oplaH – 5-oxoprolinase, Bordetella pertussis [Q7VXA8]

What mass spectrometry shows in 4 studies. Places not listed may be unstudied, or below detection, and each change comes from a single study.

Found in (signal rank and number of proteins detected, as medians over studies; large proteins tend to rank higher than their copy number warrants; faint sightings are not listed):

• cultured cells: #370 of 1500 (4 studies, 74 to 560)

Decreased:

• Bordetella pertussis Tohama I cultured in Steiner-Scholte medium; hfq deletion vs wild type, both in iron-depleted medium: 1.7-fold (n=4)
• Bordetella pertussis Tohama I cultured in Steiner-Scholte medium; iron-depleted vs iron-replete medium, wild type: 4.4-fold (n=4)
• Bordetella pertussis Tohama I cultured in Steiner-Scholte medium; iron-depleted vs iron-replete medium, hfq mutant: 7.3-fold (n=4)
• Bordetella pertussis Tohama I bacterial cells grown in Stainer-Scholte medium; JN1 rplN 5'-UTR mutant vs wild type: 2.8-fold (n=3)